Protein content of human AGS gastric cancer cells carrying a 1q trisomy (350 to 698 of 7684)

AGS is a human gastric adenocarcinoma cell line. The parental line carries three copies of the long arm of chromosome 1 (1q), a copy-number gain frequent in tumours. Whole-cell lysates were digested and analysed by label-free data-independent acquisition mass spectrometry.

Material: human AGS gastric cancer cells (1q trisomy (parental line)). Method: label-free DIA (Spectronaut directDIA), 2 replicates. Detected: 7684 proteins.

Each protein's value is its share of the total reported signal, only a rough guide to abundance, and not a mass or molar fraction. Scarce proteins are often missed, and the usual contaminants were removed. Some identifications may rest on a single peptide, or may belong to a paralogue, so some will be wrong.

Rank	Symbol	Name	Amount (ppm)	Detected in
350	COTL1	Coactosin-like protein	530	2/2
351	UBA2	SUMO-activating enzyme subunit 2	530	2/2
352	ANP32A	Acidic leucine-rich nuclear phosphoprotein 32 family member A	530	2/2
353	ELOB	Elongin-B	530	2/2
354	LRPPRC	Leucine-rich PPR motif-containing protein, mitochondrial	530	2/2
355	G3BP1	Ras GTPase-activating protein-binding protein 1	530	2/2
356	POLA1	DNA polymerase alpha catalytic subunit	520	2/2
357	USP14	Ubiquitin carboxyl-terminal hydrolase 14	520	2/2
358	PLS3	Plastin-3	520	2/2
359	PHB2	Prohibitin-2	520	2/2
360	CMPK1	UMP-CMP kinase	520	2/2
361	RAP1B	Ras-related protein Rap-1b	520	2/2
362	PSMB2	Proteasome subunit beta type-2	520	2/2
363	PARK7	Parkinson disease protein 7	520	2/2
364	GNB2	Guanine nucleotide-binding protein G(I)/G(S)/G(T) subunit beta-2	520	2/2
365	TALDO1	Transaldolase	510	2/2
366	HSPH1	Heat shock protein 105 kDa	510	2/2
367	CCT4	T-complex protein 1 subunit delta	510	2/2
368	NQO1	NAD(P)H dehydrogenase [quinone] 1	510	2/2
369	BSG	Basigin	510	2/2
370	HMGB1	High mobility group protein B1	510	2/2
371	EIF6	Eukaryotic translation initiation factor 6	510	2/2
372	DYNC1H1	Cytoplasmic dynein 1 heavy chain 1	510	2/2
373	PCBD1	Pterin-4-alpha-carbinolamine dehydratase	510	2/2
374	ARPC3	Actin-related protein 2/3 complex subunit 3	510	2/2
375	BOLA2	BolA-like protein 2	510	2/2
376	NACA	Nascent polypeptide-associated complex subunit alpha, muscle-specific form	500	2/2
377	ACP1	Low molecular weight phosphotyrosine protein phosphatase	500	2/2
378	SF3B1	Splicing factor 3B subunit 1	490	2/2
379	SRSF7	Serine/arginine-rich splicing factor 7	490	2/2
380	GSN	Gelsolin	490	2/2
381	LAMP2	Lysosome-associated membrane glycoprotein 2	490	2/2
382	AKR1B1	Aldo-keto reductase family 1 member B1	490	2/2
383	EIF3H	Eukaryotic translation initiation factor 3 subunit H	490	2/2
384	SNU13	NHP2-like protein 1	490	2/2
385	HNRNPL	Heterogeneous nuclear ribonucleoprotein L	490	2/2
386	VDAC2	Non-selective voltage-gated ion channel VDAC2	480	2/2
387	HNRNPDL	Heterogeneous nuclear ribonucleoprotein D-like	480	2/2
388	ERH	Enhancer of rudimentary homolog	480	2/2
389	SUMO3	Small ubiquitin-related modifier 3	480	2/2
390	ACOT7	Cytosolic acyl coenzyme A thioester hydrolase	480	2/2
391	IPO5	Importin-5	480	2/2
392	SRRM2	Serine/arginine repetitive matrix protein 2	480	2/2
393	EIF3A	Eukaryotic translation initiation factor 3 subunit A	480	2/2
394	CORO1B	Coronin-1B	480	2/2
395	ST13	Hsc70-interacting protein	470	2/2
396	RPL32	Large ribosomal subunit protein eL32	470	2/2
397	SH3BGRL3	SH3 domain-binding glutamic acid-rich-like protein 3	470	2/2
398	ADSS2	Adenylosuccinate synthetase isozyme 2	470	2/2
399	NPEPPS	Puromycin-sensitive aminopeptidase	470	2/2
400	MYL6B	Myosin light chain 6B	470	2/2
401	SUB1	Activated RNA polymerase II transcriptional coactivator p15	460	2/2
402	ADRM1	Proteasomal ubiquitin receptor ADRM1	460	2/2
403	CSTB	Cystatin-B	460	2/2
404	BAX	Apoptosis regulator BAX	460	2/2
405	SORD	Sorbitol dehydrogenase	460	2/2
406	CYCS	Cytochrome c	460	2/2
407	CHMP4B	Charged multivesicular body protein 4b	460	2/2
408	RAB1B	Ras-related protein Rab-1B	460	2/2
409	PGM1	Phosphoglucomutase-1	460	2/2
410	EGFR	Epidermal growth factor receptor	460	2/2
411	NSFL1C	NSFL1 cofactor p47	460	2/2
412	RPL21	Large ribosomal subunit protein eL21	450	2/2
413	VCL	Vinculin	450	2/2
414	TARS1	Threonine--tRNA ligase 1, cytoplasmic	450	2/2
415	HINT1	Adenosine 5'-monophosphoramidase HINT1	450	2/2
416	SRSF9	Serine/arginine-rich splicing factor 9	450	2/2
417	ACTR3	Actin-related protein 3	450	2/2
418	PSMA1	Proteasome subunit alpha type-1	450	2/2
419	PSMA7	Proteasome subunit alpha type-7	450	2/2
420	CAPZA1	F-actin-capping protein subunit alpha-1	450	2/2
421	UBE2K	Ubiquitin-conjugating enzyme E2 K	450	2/2
422	CAPN2	Calpain-2 catalytic subunit	450	2/2
423	ERP44	Endoplasmic reticulum resident protein 44	450	2/2
424	IPO4	Importin-4	450	2/2
425	U2AF2	Splicing factor U2AF 65 kDa subunit	440	2/2
426	FUS	RNA-binding protein FUS	440	2/2
427	TMSB4X	Thymosin beta-4	440	2/2
428	DDB1	DNA damage-binding protein 1	440	2/2
429	UGP2	UTP--glucose-1-phosphate uridylyltransferase	440	2/2
430	RBMX	RNA-binding motif protein, X chromosome	440	2/2
431	HM13	Signal peptide peptidase	440	2/2
432	NAXE	NAD(P)H-hydrate epimerase	440	2/2
433	G6PD	Glucose-6-phosphate 1-dehydrogenase	440	2/2
434	BLVRB	Flavin reductase (NADPH)	440	2/2
435	PSMC2	26S proteasome regulatory subunit 7	440	2/2
436	PSMB1	Proteasome subunit beta type-1	430	2/2
437	PYGB	Glycogen phosphorylase, brain form	430	2/2
438	PRDX5	Peroxiredoxin-5, mitochondrial	430	2/2
439	DYNC1I2	Cytoplasmic dynein 1 intermediate chain 2	430	2/2
440	ATIC	Bifunctional purine biosynthesis protein ATIC	430	2/2
441	LMAN2	Vesicular integral-membrane protein VIP36	430	2/2
442	ERO1A	ERO1-like protein alpha	430	2/2
443	DHX15	ATP-dependent RNA helicase DHX15	430	2/2
444	LASP1	LIM and SH3 domain protein 1	430	2/2
445	RNH1	Ribonuclease inhibitor	430	2/2
446	EWSR1	RNA-binding protein EWS	430	2/2
447	PSMA5	Proteasome subunit alpha type-5	430	2/2
448	RPL5	Large ribosomal subunit protein uL18	430	2/2
449	H2AC20/H2AC18	Histone H2A type 2-C	430	2/2
450	ECHS1	Enoyl-CoA hydratase, mitochondrial	430	2/2
451	COPA	Coatomer subunit alpha	420	2/2
452	SNRNP70	U1 small nuclear ribonucleoprotein 70 kDa	420	2/2
453	APEX1	DNA repair nuclease/redox regulator APEX1	420	2/2
454	PFKP	ATP-dependent 6-phosphofructokinase, platelet type	420	2/2
455	ERP29	Endoplasmic reticulum resident protein 29	420	2/2
456	DARS1	Aspartate--tRNA ligase, cytoplasmic	420	2/2
457	COPB2	Coatomer subunit beta'	420	2/2
458	DPYSL3	Dihydropyrimidinase-related protein 3	420	2/2
459	MAPK1IP1L	MAPK-interacting and spindle-stabilizing protein-like	420	2/2
460	DCTN2	Dynactin subunit 2	420	2/2
461	STIP1	Stress-induced-phosphoprotein 1	420	2/2
462	EIF3C	Eukaryotic translation initiation factor 3 subunit C	420	2/2
463	HDLBP	Vigilin	420	2/2
464	RRBP1	Ribosome-binding protein 1	410	2/2
465	CAPZA2	F-actin-capping protein subunit alpha-2	410	2/2
466	NAP1L4	Nucleosome assembly protein 1-like 4	410	2/2
467	H2AZ1/H2AZ2	Histone H2A.Z	410	2/2
468	COX4I1	Cytochrome c oxidase subunit 4 isoform 1, mitochondrial	410	2/2
469	SSBP1	Single-stranded DNA-binding protein, mitochondrial	410	2/2
470	PGD	6-phosphogluconate dehydrogenase, decarboxylating	410	2/2
471	ARPC5	Actin-related protein 2/3 complex subunit 5	410	2/2
472	CAND1	Cullin-associated NEDD8-dissociated protein 1	410	2/2
473	RBBP4	Histone-binding protein RBBP4	410	2/2
474	FKBP1A	Peptidyl-prolyl cis-trans isomerase FKBP1A	410	2/2
475	PDLIM1	PDZ and LIM domain protein 1	410	2/2
476	SKP1	S-phase kinase-associated protein 1	410	2/2
477	RPS17	Small ribosomal subunit protein eS17	400	2/2
478	SNRPB	Small nuclear ribonucleoprotein-associated proteins B and B'	400	2/2
479	WARS1	Tryptophan--tRNA ligase, cytoplasmic	400	2/2
480	TPM3	Tropomyosin alpha-3 chain	400	2/2
481	CFAP100	Cilia- and flagella-associated protein 100	400	2/2
482	PSMB6	Proteasome subunit beta type-6	400	2/2
483	ANXA4	Annexin A4	400	2/2
484	CTNNB1	Catenin beta-1	400	2/2
485	CNN2	Calponin-2	400	2/2
486	GART	Trifunctional purine biosynthetic protein adenosine-3	400	2/2
487	MAPRE1	Microtubule-associated protein RP/EB family member 1	400	2/2
488	SAMHD1	Deoxynucleoside triphosphate triphosphohydrolase SAMHD1	400	2/2
489	CLNS1A	Methylosome subunit pICln	400	2/2
490	PABPC4	Polyadenylate-binding protein 4	390	2/2
491	PSMC4	26S proteasome regulatory subunit 6B	390	2/2
492	MYL9	Myosin regulatory light polypeptide 9	390	2/2
493	APEH	Acylamino-acid-releasing enzyme	390	2/2
494	SLC25A6	ADP/ATP translocase 3	390	2/2
495	UBE2D3/UBE2D2	Ubiquitin-conjugating enzyme E2 D3	390	2/2
496	CALU	Calumenin	390	2/2
497	VIL1	Villin-1	390	2/2
498	PSMA6	Proteasome subunit alpha type-6	390	2/2
499	RPN1	Dolichyl-diphosphooligosaccharide--protein glycosyltransferase subunit 1	390	2/2
500	LMNB1	Lamin-B1	390	2/2
501	COX5B	Cytochrome c oxidase subunit 5B, mitochondrial	390	2/2
502	SLC2A3	Solute carrier family 2, facilitated glucose transporter member 3	390	2/2
503	DDX17	Probable ATP-dependent RNA helicase DDX17	390	2/2
504	SSRP1	FACT complex subunit SSRP1	390	2/2
505	COX7A2	Cytochrome c oxidase subunit 7A2, mitochondrial	390	2/2
506	PRKCSH	Glucosidase 2 subunit beta	390	2/2
507	RSL1D1	Ribosomal L1 domain-containing protein 1	380	2/2
508	FAT2	Protocadherin Fat 2	380	2/2
509	IARS1	Isoleucine--tRNA ligase, cytoplasmic	380	2/2
510	DIABLO	Diablo IAP-binding mitochondrial protein	380	2/2
511	PSMC6	26S proteasome regulatory subunit 10B	380	2/2
512	PSMD11	26S proteasome non-ATPase regulatory subunit 11	380	2/2
513	PLEKHG3	Pleckstrin homology domain-containing family G member 3	380	2/2
514	LRRC59	Leucine-rich repeat-containing protein 59	380	2/2
515	ARPC2	Actin-related protein 2/3 complex subunit 2	380	2/2
516	LSS	Lanosterol synthase	380	2/2
517	NUDC	Nuclear migration protein nudC	380	2/2
518	CAST	Calpastatin	380	2/2
519	OAT	Ornithine aminotransferase, mitochondrial	380	2/2
520	PRPF19	Pre-mRNA-processing factor 19	380	2/2
521	SNRPD2	Small nuclear ribonucleoprotein Sm D2	380	2/2
522	HNRNPR	Heterogeneous nuclear ribonucleoprotein R	380	2/2
523	NME1	Nucleoside diphosphate kinase A	380	2/2
524	EIF1B	Eukaryotic translation initiation factor 1b	370	2/2
525	TBCA	Tubulin-specific chaperone A	370	2/2
526	SNRPGP15/SNRPG	Putative small nuclear ribonucleoprotein G-like protein 15	370	2/2
527	RAB7A	Ras-related protein Rab-7a	370	2/2
528	PSMC1	26S proteasome regulatory subunit 4	370	2/2
529	TAGLN3	Transgelin-3	370	2/2
530	USP5	Ubiquitin carboxyl-terminal hydrolase 5	370	2/2
531	PSMA4	Proteasome subunit alpha type-4	370	2/2
532	ANXA3	Annexin A3	370	2/2
533	CNN3	Calponin-3	370	2/2
534	PUF60	Poly(U)-binding-splicing factor PUF60	370	2/2
535	ZYX	Zyxin	370	2/2
536	ALDH7A1	Alpha-aminoadipic semialdehyde dehydrogenase	370	2/2
537	APRT	Adenine phosphoribosyltransferase	370	2/2
538	SEPTIN9	Septin-9	360	2/2
539	EPRS1	Bifunctional glutamate/proline--tRNA ligase	360	2/2
540	VPS35	Vacuolar protein sorting-associated protein 35	360	2/2
541	HSD17B4	Peroxisomal multifunctional enzyme type 2	360	2/2
542	GSTM3	Glutathione S-transferase Mu 3	360	2/2
543	AHNAK2	Protein AHNAK2	360	2/2
544	PDCD10	Programmed cell death protein 10	360	2/2
545	DDX60	Probable ATP-dependent RNA helicase DDX60	360	2/2
546	ESYT1	Extended synaptotagmin-1	360	2/2
547	RHOC	Rho-related GTP-binding protein RhoC	360	2/2
548	YBX1	Y-box-binding protein 1	360	2/2
549	RBM14	RNA-binding protein 14	360	2/2
550	RAC1	Ras-related C3 botulinum toxin substrate 1	360	2/2
551	RAB43	Ras-related protein Rab-43	350	2/2
552	HNRNPF	Heterogeneous nuclear ribonucleoprotein F	350	2/2
553	CDC37	Hsp90 co-chaperone Cdc37	350	2/2
554	NAPA	Alpha-soluble NSF attachment protein	350	2/2
555	KHSRP	Far upstream element-binding protein 2	350	2/2
556	EIF3B	Eukaryotic translation initiation factor 3 subunit B	350	2/2
557	ANP32B	Acidic leucine-rich nuclear phosphoprotein 32 family member B	350	2/2
558	TMPO	Lamina-associated polypeptide 2, isoform alpha	350	2/2
559	EIF3E	Eukaryotic translation initiation factor 3 subunit E	350	2/2
560	DAD1	Dolichyl-diphosphooligosaccharide--protein glycosyltransferase subunit DAD1	350	2/2
561	TPD52L2	Tumor protein D54	350	2/2
562	DUT	Deoxyuridine 5'-triphosphate nucleotidohydrolase, mitochondrial	350	2/2
563	ARCN1	Coatomer subunit delta	350	2/2
564	DDT	D-dopachrome decarboxylase	350	2/2
565	VTA1	Vacuolar protein sorting-associated protein VTA1 homolog	340	2/2
566	SF3B3	Splicing factor 3B subunit 3	340	2/2
567	EIF4H	Eukaryotic translation initiation factor 4H	340	2/2
568	MANF	Mesencephalic astrocyte-derived neurotrophic factor	340	2/2
569	PDHA1	Pyruvate dehydrogenase E1 component subunit alpha, somatic form, mitochondrial	340	2/2
570	THRAP3	Thyroid hormone receptor-associated protein 3	340	2/2
571	DYNLRB1	Dynein light chain roadblock-type 1	340	2/2
572	YWHAH	14-3-3 protein eta	340	2/2
573	NASP	Nuclear autoantigenic sperm protein	340	2/2
574	UGDH	UDP-glucose 6-dehydrogenase	340	2/2
575	ACOT9	Acyl-coenzyme A thioesterase 9, mitochondrial	340	2/2
576	NGEF	Ephexin-1	340	1/2
577	JPT2	Jupiter microtubule associated homolog 2	340	2/2
578	SSR4	Translocon-associated protein subunit delta	340	2/2
579	PRDX3	Thioredoxin-dependent peroxide reductase, mitochondrial	340	2/2
580	LMNB2	Lamin-B2	340	2/2
581	COPB1	Coatomer subunit beta	330	2/2
582	GSR	Glutathione reductase, mitochondrial	330	2/2
583	CAPZB	F-actin-capping protein subunit beta	330	2/2
584	H1-4	Histone H1.4	330	2/2
585	PDCD5	Programmed cell death protein 5	330	2/2
586	PSME2	Proteasome activator complex subunit 2	330	2/2
587	RAD23B	UV excision repair protein RAD23 homolog B	330	2/2
588	DDX21	Nucleolar RNA helicase 2	330	2/2
589	TIGAR	Fructose-2,6-bisphosphatase TIGAR	330	2/2
590	RANBP1	Ran-specific GTPase-activating protein	330	2/2
591	MAT2A	S-adenosylmethionine synthase isoform type-2	330	2/2
592	CTNND1	Catenin delta-1	330	2/2
593	SARNP	SAP domain-containing ribonucleoprotein	330	2/2
594	HNRNPA0	Heterogeneous nuclear ribonucleoprotein A0	330	2/2
595	TRA2B	Transformer-2 protein homolog beta	330	2/2
596	SSB	Lupus La protein	320	2/2
597	GDF15	Growth/differentiation factor 15	320	2/2
598	APMAP	Adipocyte plasma membrane-associated protein	320	2/2
599	RPL38	Large ribosomal subunit protein eL38	320	2/2
600	SOD1	Superoxide dismutase [Cu-Zn]	320	2/2
601	SUPT16H	FACT complex subunit SPT16	320	2/2
602	HDAC1	Histone deacetylase 1	320	2/2
603	EIF5	Eukaryotic translation initiation factor 5	320	2/2
604	ETF1	Eukaryotic peptide chain release factor subunit 1	320	2/2
605	PRKD2	Serine/threonine-protein kinase D2	320	2/2
606	S100A13	Protein S100-A13	320	2/2
607	COASY	Bifunctional coenzyme A synthase	320	2/2
608	AK1	Adenylate kinase isoenzyme 1	320	2/2
609	ATP5MG	ATP synthase F(0) complex subunit g, mitochondrial	320	2/2
610	PSMA2	Proteasome subunit alpha type-2	320	2/2
611	RPS27	Small ribosomal subunit protein eS27	320	2/2
612	PSAT1	Phosphoserine aminotransferase	320	2/2
613	HEXB	Beta-hexosaminidase subunit beta	320	2/2
614	SLC25A24	Mitochondrial adenyl nucleotide antiporter SLC25A24	320	2/2
615	TLN1	Talin-1	320	2/2
616	RARS1	Arginine--tRNA ligase, cytoplasmic	320	2/2
617	RPN2	Dolichyl-diphosphooligosaccharide--protein glycosyltransferase subunit 2	320	2/2
618	DAZAP1	DAZ-associated protein 1	310	2/2
619	CAPG	Macrophage-capping protein	310	2/2
620	CYFIP1	Cytoplasmic FMR1-interacting protein 1	310	2/2
621	GLO1	Lactoylglutathione lyase	310	2/2
622	CBX3	Chromobox protein homolog 3	310	2/2
623	GMPS	GMP synthase [glutamine-hydrolyzing]	310	2/2
624	RPS15	Small ribosomal subunit protein uS19	310	2/2
625	SFXN1	Sideroflexin-1	310	2/2
626	FBL	rRNA 2'-O-methyltransferase fibrillarin	310	2/2
627	BZW1	eIF5-mimic protein 2	310	2/2
628	CRABP2	Cellular retinoic acid-binding protein 2	310	2/2
629	SCARB2	Lysosome membrane protein 2	310	2/2
630	GMFB	Glia maturation factor beta	310	2/2
631	RAB2A	Ras-related protein Rab-2A	310	2/2
632	CCAR2	Cell cycle and apoptosis regulator protein 2	310	2/2
633	QARS1	Glutamine--tRNA ligase	300	2/2
634	GFPT1	Glutamine--fructose-6-phosphate aminotransferase [isomerizing] 1	300	2/2
635	YWHAG	14-3-3 protein gamma	300	2/2
636	CLPTM1	Putative lipid scramblase CLPTM1	300	2/2
637	PNP	Purine nucleoside phosphorylase	300	2/2
638	ACAT1	Acetyl-CoA acetyltransferase, mitochondrial	300	2/2
639	NUDT21	Cleavage and polyadenylation specificity factor subunit 5	300	2/2
640	KHDRBS1	KH domain-containing, RNA-binding, signal transduction-associated protein 1	300	2/2
641	NDUFA4	Cytochrome c oxidase subunit NDUFA4	300	2/2
642	ACTR2	Actin-related protein 2	300	2/2
643	ATP5F1D	ATP synthase F(1) complex subunit delta, mitochondrial	300	2/2
644	MAP2K1	Dual specificity mitogen-activated protein kinase kinase 1	300	2/2
645	HNRNPUL2	Heterogeneous nuclear ribonucleoprotein U-like protein 2	300	2/2
646	RAB5A	Ras-related protein Rab-5A	300	2/2
647	ATP2A2	Sarcoplasmic/endoplasmic reticulum calcium ATPase 2	300	2/2
648	PSMB5	Proteasome subunit beta type-5	300	2/2
649	DDAH2	Putative hydrolase DDAH2	300	2/2
650	PSMC3	26S proteasome regulatory subunit 6A	300	2/2
651	AP2A1	AP-2 complex subunit alpha-1	300	2/2
652	NOP58	Nucleolar protein 58	300	2/2
653	MYO6	Unconventional myosin-VI	290	2/2
654	BCLAF1	Bcl-2-associated transcription factor 1	290	2/2
655	DPP3	Dipeptidyl peptidase 3	290	2/2
656	RPL39/RPL39P5	Large ribosomal subunit protein eL39	290	2/2
657	ARFGAP2	ADP-ribosylation factor GTPase-activating protein 2	290	2/2
658	EIF3D	Eukaryotic translation initiation factor 3 subunit D	290	2/2
659	EIF4G2	Eukaryotic translation initiation factor 4 gamma 2	290	2/2
660	RPL36A	Large ribosomal subunit protein eL42	290	2/2
661	SRP14	Signal recognition particle 14 kDa protein	290	2/2
662	TJP2	Tight junction protein 2	290	2/2
663	F11R	Junctional adhesion molecule A	290	2/2
664	DPYSL2	Dihydropyrimidinase-related protein 2	290	2/2
665	ALDH3A2	Aldehyde dehydrogenase family 3 member A2	290	2/2
666	PSMD8	26S proteasome non-ATPase regulatory subunit 8	290	2/2
667	RBM39	RNA-binding protein 39	290	2/2
668	AP2B1	AP-2 complex subunit beta	290	2/2
669	LYPLA1	Acyl-protein thioesterase 1	290	2/2
670	RHOA	Transforming protein RhoA	290	2/2
671	PDCD6IP	Programmed cell death 6-interacting protein	280	2/2
672	STXBP2	Syntaxin-binding protein 2	280	2/2
673	DLST	Dihydrolipoyllysine-residue succinyltransferase component of 2-oxoglutarate dehydrogenase complex, mitochondrial	280	2/2
674	PAICS	Bifunctional phosphoribosylaminoimidazole carboxylase/phosphoribosylaminoimidazole succinocarboxamide synthetase	280	2/2
675	LGMN	Legumain	280	2/2
676	UBE2I	SUMO-conjugating enzyme UBC9	280	2/2
677	PGLS	6-phosphogluconolactonase	280	2/2
678	NUTF2	Nuclear transport factor 2	280	2/2
679	BANF1	Barrier-to-autointegration factor	280	2/2
680	XPO1	Exportin-1	280	2/2
681	CRYZ	Quinone oxidoreductase	280	2/2
682	SRM	Spermidine synthase	280	2/2
683	ITGB1	Integrin beta-1	280	2/2
684	IPO7	Importin-7	280	2/2
685	CPNE1	Copine-1	280	2/2
686	EIF2S2	Eukaryotic translation initiation factor 2 subunit 2	280	2/2
687	RCN1	Reticulocalbin-1	280	2/2
688	PSMF1	Proteasome inhibitor PI31 subunit	280	2/2
689	ARPC1B	Actin-related protein 2/3 complex subunit 1B	280	2/2
690	HADHA	Trifunctional enzyme subunit alpha, mitochondrial	280	2/2
691	TOP1	DNA topoisomerase 1	280	2/2
692	SULT2B1	Sulfotransferase 2B1	280	2/2
693	GNS	N-acetylglucosamine-6-sulfatase	280	2/2
694	SEPTIN2	Septin-2	280	2/2
695	HDGF	Hepatoma-derived growth factor	280	2/2
696	SRCAP	Helicase SRCAP	280	2/2
697	EIF3K	Eukaryotic translation initiation factor 3 subunit K	280	2/2
698	LRPAP1	Alpha-2-macroglobulin receptor-associated protein	280	2/2